hpgds, Hematopoietic Prostaglandin D synthase in Xenopus tropicalis [Q6DES8]

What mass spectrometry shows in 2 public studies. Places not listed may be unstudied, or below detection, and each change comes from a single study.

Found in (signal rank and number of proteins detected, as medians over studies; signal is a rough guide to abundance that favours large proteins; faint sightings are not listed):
- embryo: #190 of 1900 (1 study)
- back skin: #370 of 2100 (1 study)
- toe tip with claw: #400 of 2100 (1 study)
- toe tip: #610 of 2300 (1 study)

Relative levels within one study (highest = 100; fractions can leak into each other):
- back skin 100, toe tip with claw 79, toe tip 38

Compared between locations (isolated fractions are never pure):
- clawless outer toe tips vs back skin, in Xenopus tropicalis: 2.5-fold lower (n=3)